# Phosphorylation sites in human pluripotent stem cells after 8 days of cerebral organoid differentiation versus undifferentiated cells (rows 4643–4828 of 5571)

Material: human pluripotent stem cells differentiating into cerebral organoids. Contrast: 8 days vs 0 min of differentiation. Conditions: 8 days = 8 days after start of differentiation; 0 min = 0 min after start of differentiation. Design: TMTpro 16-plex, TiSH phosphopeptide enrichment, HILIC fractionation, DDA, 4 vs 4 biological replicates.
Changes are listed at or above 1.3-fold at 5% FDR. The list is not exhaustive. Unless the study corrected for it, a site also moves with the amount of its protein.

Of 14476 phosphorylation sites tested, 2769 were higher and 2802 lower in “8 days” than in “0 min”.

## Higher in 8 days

| Gene | Site | Accession | Protein name | Fold | Consistent replicates |
| --- | --- | --- | --- | --- | --- |
| CEP170 | S1114 | Q5SW79 | Centrosomal protein of 170 kDa | 1.4× | 4/4 |
| PDPK1 | S241 | O15530 | 3-phosphoinositide-dependent protein kinase 1 | 1.4× | 4/4 |
| CENPA | S17 | P49450 | Histone H3-like centromeric protein A | 1.4× | 4/4 |
| VPS4B | S93 | O75351 | Vacuolar protein sorting-associated protein 4B | 1.4× | 4/4 |
| SRSF4 | S456 | Q08170 | Serine/arginine-rich splicing factor 4 | 1.4× | 4/4 |
| APC | S2556 | P25054 | Adenomatous polyposis coli protein | 1.4× | 4/4 |
| SSH1 | S978 | Q8WYL5 | Protein phosphatase Slingshot homolog 1 | 1.4× | 4/4 |
| AMOTL2 | S236 | Q9Y2J4 | Angiomotin-like protein 2 | 1.4× | 4/4 |
| BAG3 | S275 | O95817 | BAG family molecular chaperone regulator 3 | 1.4× | 4/4 |
| PPP2R5E | S32 | Q16537 | Serine/threonine-protein phosphatase 2A 56 kDa regulatory subunit epsilon isoform | 1.4× | 3/3 |
| RB1 | T821 | P06400 | Retinoblastoma-associated protein | 1.4× | 4/4 |
| ANK2 | S898 | Q01484 | Ankyrin-2 | 1.4× | 3/3 |
| PKP4 | S314 | Q99569 | Plakophilin-4 | 1.4× | 4/4 |
| LSM14A | S182 | Q8ND56 | Protein LSM14 homolog A | 1.4× | 4/4 |
| MZT2B | S139 | Q6NZ67 | Mitotic-spindle organizing protein 2B | 1.4× | 4/4 |
| CAMSAP2 | S1019 | Q08AD1 | Calmodulin-regulated spectrin-associated protein 2 | 1.4× | 4/4 |
| WDR26 | S121 | Q9H7D7 | WD repeat-containing protein 26 | 1.4× | 4/4 |
| SPIN1 | S199 | Q9Y657 | Spindlin-1 | 1.4× | 4/4 |
| BPTF | T739 | Q12830 | Nucleosome-remodeling factor subunit BPTF | 1.4× | 4/4 |
| NFRKB | S226 | Q6P4R8 | Nuclear factor related to kappa-B-binding protein | 1.4× | 4/4 |
| AKAP12 | T548 | Q02952 | A-kinase anchor protein 12 | 1.4× | 4/4 |
| JMY | S58 | Q8N9B5 | Junction-mediating and -regulatory protein | 1.4× | 4/4 |
| AFF4 | S619 | Q9UHB7 | AF4/FMR2 family member 4 | 1.4× | 4/4 |
| SLC39A10 | S591 | Q9ULF5 | Zinc transporter ZIP10 | 1.4× | 4/4 |
| PHPT1 | S33 | Q9NRX4 | 14 kDa phosphohistidine phosphatase | 1.4× | 3/3 |
| LUC7L2 | S384 | Q9Y383 | Putative RNA-binding protein Luc7-like 2 | 1.4× | 4/4 |
| RERE | S642 | Q9P2R6 | Arginine-glutamic acid dipeptide repeats protein | 1.4× | 4/4 |
| PITPNC1 | T303 | Q9UKF7 | Cytoplasmic phosphatidylinositol transfer protein 1 | 1.4× | 3/3 |
| ELAC1 | S146 | Q9H777 | Zinc phosphodiesterase ELAC protein 1 | 1.4× | 3/3 |
| NEO1 | S1434 | Q92859 | Neogenin | 1.4× | 3/3 |
| WDR37 | S30 | Q9Y2I8 | WD repeat-containing protein 37 | 1.4× | 4/4 |
| BAG3 | S289 | O95817 | BAG family molecular chaperone regulator 3 | 1.4× | 2/2 |
| ZC3H4 | S1269 | Q9UPT8 | Zinc finger CCCH domain-containing protein 4 | 1.4× | 4/4 |
| MID1 | S96 | O15344 | E3 ubiquitin-protein ligase Midline-1 | 1.4× | 4/4 |
| MATR3 | S621 | P43243 | Matrin-3 | 1.4× | 4/4 |
| TCEAL4 | S13 | Q96EI5 | Transcription elongation factor A protein-like 4 | 1.4× | 4/4 |
| LBR | S97 | Q14739 | Delta(14)-sterol reductase LBR | 1.4× | 3/3 |
| GSE1 | S10 | Q14687 | Genetic suppressor element 1 | 1.4× | 3/3 |
| PRPF40A | S787 | O75400 | Pre-mRNA-processing factor 40 homolog A | 1.4× | 4/4 |
| CBL | S669 | P22681 | E3 ubiquitin-protein ligase CBL | 1.4× | 3/3 |
| PDS5B | S1358 | Q9NTI5 | Sister chromatid cohesion protein PDS5 homolog B | 1.4× | 4/4 |
| MAP3K1 | S266 | Q13233 | Mitogen-activated protein kinase kinase kinase 1 | 1.4× | 4/4 |
| SLK | T569 | Q9H2G2 | STE20-like serine/threonine-protein kinase | 1.4× | 4/4 |
| MYCBP2 | S2789 | O75592 | E3 ubiquitin-protein ligase MYCBP2 | 1.4× | 3/3 |
| ILF3 | T486 | Q12906 | Interleukin enhancer-binding factor 3 | 1.4× | 4/4 |
| CCDC88A | S1533 | Q3V6T2 | Girdin | 1.4× | 3/3 |
| SRGAP2 | T787 | O75044 | SLIT-ROBO Rho GTPase-activating protein 2 | 1.4× | 3/3 |
| RBM12B | S710 | Q8IXT5 | RNA-binding protein 12B | 1.4× | 4/4 |
| SF3B2 | S861 | Q13435 | Splicing factor 3B subunit 2 | 1.4× | 3/3 |
| FAM117A | S428 | Q9C073 | Protein FAM117A | 1.4× | 4/4 |
| GTF2F1 | T446 | P35269 | General transcription factor IIF subunit 1 | 1.4× | 3/3 |
| PLPPR3 | S353 | Q6T4P5 | Phospholipid phosphatase-related protein type 3 | 1.4× | 3/3 |
| ZRANB2 | S143 | O95218 | Zinc finger Ran-binding domain-containing protein 2 | 1.4× | 4/4 |
| RALY | S288 | Q9UKM9 | RNA-binding protein Raly | 1.4× | 4/4 |
| CIZ1 | S350 | Q9ULV3 | Cip1-interacting zinc finger protein | 1.4× | 3/3 |
| AKAP12 | S371 | Q02952 | A-kinase anchor protein 12 | 1.4× | 4/4 |
| SPIN1 | S196 | Q9Y657 | Spindlin-1 | 1.4× | 3/3 |
| PSMD1 | T303 | Q99460 | 26S proteasome non-ATPase regulatory subunit 1 | 1.4× | 3/3 |
| INTS1 | T1319 | Q8N201 | Integrator complex subunit 1 | 1.4× | 2/2 |
| ZNF219 | S16 | Q9P2Y4 | Zinc finger protein 219 | 1.4× | 4/4 |
| PAK2 | T169 | Q13177 | Serine/threonine-protein kinase PAK 2 | 1.4× | 4/4 |
| HNRNPA2B1 | S85 | P22626 | Heterogeneous nuclear ribonucleoproteins A2/B1 | 1.4× | 4/4 |
| DLG5 | S1254 | Q8TDM6 | Disks large homolog 5 | 1.4× | 4/4 |
| POC5 | S105 | Q8NA72 | Centrosomal protein POC5 | 1.4× | 3/3 |
| RB1CC1 | S647 | Q8TDY2 | RB1-inducible coiled-coil protein 1 | 1.4× | 4/4 |
| THRAP3 | T487 | Q9Y2W1 | Thyroid hormone receptor-associated protein 3 | 1.4× | 4/4 |
| PBRM1 | S1453 | Q86U86 | Protein polybromo-1 | 1.4× | 4/4 |
| TCEAL2 | S114 | Q9H3H9 | Transcription elongation factor A protein-like 2 | 1.4× | 4/4 |
| CDK9 | S347 | P50750 | Cyclin-dependent kinase 9 | 1.4× | 4/4 |
| SCML2 | S499 | Q9UQR0 | Sex comb on midleg-like protein 2 | 1.4× | 4/4 |
| ANKS1A | S381 | Q92625 | Ankyrin repeat and SAM domain-containing protein 1A | 1.4× | 4/4 |
| TOP2B | S1524 | Q02880 | DNA topoisomerase 2-beta | 1.4× | 4/4 |
| RSF1 | S1345 | Q96T23 | Remodeling and spacing factor 1 | 1.4× | 4/4 |
| PKP2 | S151 | Q99959 | Plakophilin-2 | 1.4× | 3/3 |
| RBMX2 | S313 | Q9Y388 | RNA-binding motif protein, X-linked 2 | 1.4× | 4/4 |
| CREB1 | S256 | P16220 | Cyclic AMP-responsive element-binding protein 1 | 1.4× | 3/3 |
| CCDC177 | S209 | Q9NQR7 | Coiled-coil domain-containing protein 177 | 1.4× | 4/4 |
| BCORL1 | S599 | Q5H9F3 | BCL-6 corepressor-like protein 1 | 1.4× | 3/3 |
| SYNRG | S580 | Q9UMZ2 | Synergin gamma | 1.4× | 3/3 |
| PEA15 | S116 | Q15121 | Astrocytic phosphoprotein PEA-15 | 1.4× | 4/4 |
| DCP1A | S353 | Q9NPI6 | mRNA-decapping enzyme 1A | 1.4× | 4/4 |
| MRTFB | S543 | Q9ULH7 | Myocardin-related transcription factor B | 1.4× | 3/3 |
| SYNRG | S1075 | Q9UMZ2 | Synergin gamma | 1.4× | 4/4 |
| PDS5B | S1334 | Q9NTI5 | Sister chromatid cohesion protein PDS5 homolog B | 1.4× | 3/3 |
| KDM5B | S1384 | Q9UGL1 | Lysine-specific demethylase 5B | 1.4× | 4/4 |
| UNC13B | S254 | O14795 | Protein unc-13 homolog B | 1.4× | 3/3 |
| PKN2 | T958 | Q16513 | Serine/threonine-protein kinase N2 | 1.4× | 4/4 |
| FRMD8 | S408 | Q9BZ67 | FERM domain-containing protein 8 | 1.4× | 3/3 |
| WDCP | S690 | Q9H6R7 | WD repeat and coiled-coil-containing protein | 1.4× | 4/4 |
| PALLD | S893 | Q8WX93 | Palladin | 1.4× | 4/4 |
| RBMX | S221 | P38159 | RNA-binding motif protein, X chromosome | 1.4× | 4/4 |
| RASAL2 | S663 | Q9UJF2 | Ras GTPase-activating protein nGAP | 1.4× | 4/4 |
| CENPVL3 | S90 | A0A0U1RRI6 | Centromere protein V-like protein 3 | 1.4× | 4/4 |

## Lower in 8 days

| Gene | Residue | Accession | Description | Fold | Consistent replicates |
| --- | --- | --- | --- | --- | --- |
| CCNL1 | S436 | Q9UK58 | Cyclin-L1 | 1.4× | 3/3 |
| PAXIP1 | S235 | Q6ZW49 | PAX-interacting protein 1 | 1.4× | 4/4 |
| CECR2 | S1014 | Q9BXF3 | Cat eye syndrome critical region protein 2 | 1.4× | 4/4 |
| VPS13D | S1699 | Q5THJ4 | Intermembrane lipid transfer protein VPS13D | 1.4× | 3/3 |
| DLGAP5 | S777 | Q15398 | Disks large-associated protein 5 | 1.4× | 4/4 |
| NCAPH | S87 | Q15003 | Condensin complex subunit 2 | 1.4× | 4/4 |
| ZNF106 | S661 | Q9H2Y7 | Zinc finger protein 106 | 1.4× | 4/4 |
| IWS1 | T725 | Q96ST2 | Protein IWS1 homolog | 1.4× | 4/4 |
| RANBP2 | S2805 | P49792 | E3 SUMO-protein ligase RanBP2 | 1.4× | 2/2 |
| SNX2 | S277 | O60749 | Sorting nexin-2 | 1.4× | 4/4 |
| IRS2 | S973 | Q9Y4H2 | Insulin receptor substrate 2 | 1.4× | 4/4 |
| U2SURP | T5 | O15042 | U2 snRNP-associated SURP motif-containing protein | 1.4× | 4/4 |
| NDC1 | T414 | Q9BTX1 | Nucleoporin NDC1 | 1.4× | 3/3 |
| HELB | S967 | Q8NG08 | DNA helicase B | 1.4× | 4/4 |
| SHPRH | S419 | K4DI94 | E3 ubiquitin-protein ligase SHPRH | 1.4× | 4/4 |
| AIF1L | S133 | Q9BQI0 | Allograft inflammatory factor 1-like | 1.4× | 3/3 |
| TNFRSF21 | S541 | O75509 | Tumor necrosis factor receptor superfamily member 21 | 1.4× | 3/3 |
| MAP4K4 | S639 | O95819 | Mitogen-activated protein kinase kinase kinase kinase 4 | 1.4× | 4/4 |
| URGCP | S3 | Q8TCY9 | Up-regulator of cell proliferation | 1.4× | 4/4 |
| COBLL1 | S998 | Q53SF7 | Cordon-bleu protein-like 1 | 1.4× | 4/4 |
| UBTF | S638 | P17480 | Nucleolar transcription factor 1 | 1.4× | 3/3 |
| RANBP2 | S2510 | P49792 | E3 SUMO-protein ligase RanBP2 | 1.4× | 4/4 |
| STK39 | S370 | Q9UEW8 | STE20/SPS1-related proline-alanine-rich protein kinase | 1.4× | 4/4 |
| DPYSL2 | T512 | Q16555 | Dihydropyrimidinase-related protein 2 | 1.4× | 4/4 |
| TJP2 | S150 | Q9UDY2 | Tight junction protein 2 | 1.4× | 4/4 |
| JMJD1C | S137 | A0A1W2PNZ9 | Probable JmjC domain-containing histone demethylation protein 2C | 1.4× | 4/4 |
| PALM3 | S420 | A6NDB9 | Paralemmin-3 | 1.4× | 4/4 |
| TJP3 | S203 | O95049 | Tight junction protein ZO-3 | 1.4× | 4/4 |
| PPP1R13L | S158 | Q8WUF5 | RelA-associated inhibitor | 1.4× | 3/3 |
| ATXN2 | T771 | Q99700 | Ataxin-2 | 1.4× | 3/3 |
| RIMS2 | S956 | Q9UQ26 | Regulating synaptic membrane exocytosis protein 2 | 1.4× | 4/4 |
| KIF20B | S1756 | Q96Q89 | Kinesin-like protein KIF20B | 1.4× | 4/4 |
| BRAP | S97 | Q7Z569 | BRCA1-associated protein | 1.4× | 4/4 |
| ARHGEF40 | T1516 | Q8TER5 | Rho guanine nucleotide exchange factor 40 | 1.4× | 3/3 |
| NEPRO | S265 | Q6NW34 | Nucleolus and neural progenitor protein | 1.4× | 4/4 |
| SKA3 | S152 | Q8IX90 | Spindle and kinetochore-associated protein 3 | 1.4× | 3/3 |
| PCBP1 | Y183 | Q15365 | Poly(rC)-binding protein 1 | 1.4× | 3/3 |
| ARMC1 | S246 | Q9NVT9 | Armadillo repeat-containing protein 1 | 1.4× | 3/3 |
| INCENP | T292 | Q9NQS7 | Inner centromere protein | 1.4× | 4/4 |
| USP15 | S229 | Q9Y4E8 | Ubiquitin carboxyl-terminal hydrolase 15 | 1.4× | 4/4 |
| MKI67 | T2406 | P46013 | Proliferation marker protein Ki-67 | 1.4× | 3/3 |
| CARHSP1 | S32 | Q9Y2V2 | Calcium-regulated heat-stable protein 1 | 1.4× | 4/4 |
| ATF7IP | S496 | Q6VMQ6 | Activating transcription factor 7-interacting protein 1 | 1.4× | 4/4 |
| ATXN2L | S339 | Q8WWM7 | Ataxin-2-like protein | 1.4× | 4/4 |
| NASP | S246 | P49321 | Nuclear autoantigenic sperm protein | 1.4× | 4/4 |
| EHBP1 | S759 | Q8NDI1 | EH domain-binding protein 1 | 1.4× | 4/4 |
| USP54 | S671 | Q70EL1 | Inactive ubiquitin carboxyl-terminal hydrolase 54 | 1.4× | 3/3 |
| RFX2 | S38 and/or S39 | P48378 | DNA-binding protein RFX2 | 1.4× | 3/3 |
| SRRM2 | S783 | Q9UQ35 | Serine/arginine repetitive matrix protein 2 | 1.4× | 3/3 |
| CDCA5 | T48 | Q96FF9 | Sororin | 1.4× | 4/4 |
| PDXDC1 | S736 | Q6P996 | Pyridoxal-dependent decarboxylase domain-containing protein 1 | 1.4× | 3/3 |
| MKI67 | S2105 | P46013 | Proliferation marker protein Ki-67 | 1.4× | 4/4 |
| SPTBN1 | S2169 | Q01082 | Spectrin beta chain, non-erythrocytic 1 | 1.4× | 4/4 |
| TCOF1 | T983 | Q13428 | Treacle protein | 1.4× | 4/4 |
| DCUN1D4 | S76 | Q92564 | DCN1-like protein 4 | 1.4× | 3/3 |
| MBP | S96 | P02686 | Myelin basic protein | 1.4× | 4/4 |
| KIF18B | S404 | Q86Y91 | Kinesin-like protein KIF18B | 1.4× | 3/3 |
| PHB2 | S293 | Q99623 | Prohibitin-2 | 1.4× | 3/3 |
| PDXDC1 | S779 | Q6P996 | Pyridoxal-dependent decarboxylase domain-containing protein 1 | 1.4× | 4/4 |
| CHAMP1 | T674 | Q96JM3 | Chromosome alignment-maintaining phosphoprotein 1 | 1.4× | 4/4 |
| LAD1 | S394 | O00515 | Ladinin-1 | 1.4× | 3/3 |
| PSMA5 | S16 | P28066 | Proteasome subunit alpha type-5 | 1.4× | 3/3 |
| UNC45A | T15 | Q9H3U1 | Protein unc-45 homolog A | 1.4× | 4/4 |
| PARD6B | T108 | Q9BYG5 | Partitioning defective 6 homolog beta | 1.4× | 3/3 |
| TNKS1BP1 | T1282 | Q9C0C2 | 182 kDa tankyrase-1-binding protein | 1.4× | 4/4 |
| PRR12 | T1705 | Q9ULL5 | Proline-rich protein 12 | 1.4× | 3/3 |
| ANAPC1 | S688 | Q9H1A4 | Anaphase-promoting complex subunit 1 | 1.4× | 4/4 |
| MRFAP1L2 | S18 | B2RBV5 | MORF4 family associated protein 1 like 2 | 1.4× | 4/4 |
| PRRC2C | T2673 | Q9Y520 | Protein PRRC2C | 1.4× | 4/4 |
| PNISR | S563 | Q8TF01 | Arginine/serine-rich protein PNISR | 1.4× | 4/4 |
| CHAMP1 | S462 | Q96JM3 | Chromosome alignment-maintaining phosphoprotein 1 | 1.4× | 3/3 |
| TPT1 | S46 | P13693 | Translationally-controlled tumor protein | 1.4× | 4/4 |
| SRRM2 | S1648 | Q9UQ35 | Serine/arginine repetitive matrix protein 2 | 1.4× | 3/3 |
| PRRC2C | S187 | Q9Y520 | Protein PRRC2C | 1.4× | 4/4 |
| BACC1 | T161 | Q8IXM2 | BPTF-associated chromatin complex component 1 | 1.4× | 4/4 |
| DTNB | S394 | O60941 | Dystrobrevin | 1.4× | 4/4 |
| LASP1 | T104 | Q14847 | LIM and SH3 domain protein 1 | 1.4× | 4/4 |
| UMPS | S214 | P11172 | Uridine 5'-monophosphate synthase | 1.4× | 4/4 |
| CPSF1 | S756 | Q10570 | Cleavage and polyadenylation specificity factor subunit 1 | 1.4× | 4/4 |
| NSUN5 | S327 | Q96P11 | 28S rRNA (cytosine-C(5))-methyltransferase | 1.4× | 4/4 |
| SIPA1L1 | S1184 | O43166 | Signal-induced proliferation-associated 1-like protein 1 | 1.4× | 4/4 |
| MDN1 | S4538 | Q9NU22 | Midasin | 1.4× | 4/4 |
| DUT | S99 | P33316 | Deoxyuridine 5'-triphosphate nucleotidohydrolase, mitochondrial | 1.4× | 4/4 |
| STAU1 | S278 | O95793 | Double-stranded RNA-binding protein Staufen homolog 1 | 1.4× | 4/4 |
| HELLS | S115 | Q9NRZ9 | Lymphoid-specific helicase | 1.4× | 4/4 |
| ZMYND8 | S514 | Q9ULU4 | MYND-type zinc finger-containing chromatin reader ZMYND8 | 1.4× | 3/3 |
| SRRM2 | S456 | Q9UQ35 | Serine/arginine repetitive matrix protein 2 | 1.4× | 3/3 |
| RPS6 | S240 | P62753 | Small ribosomal subunit protein eS6 | 1.4× | 4/4 |
| CCNL2 | S369 | Q96S94 | Cyclin-L2 | 1.4× | 4/4 |
| RBM15 | S64 | Q96T37 | Putative RNA-binding protein 15 | 1.4× | 3/3 |
| PEX1 | S354 | O43933 | Peroxisomal ATPase PEX1 | 1.4× | 3/3 |
| FAM208B | S2063 | A0A2R8YH03 | Protein FAM208B | 1.4× | 3/3 |
| LUZP1 | S394 | Q86V48 | Leucine zipper protein 1 | 1.4× | 4/4 |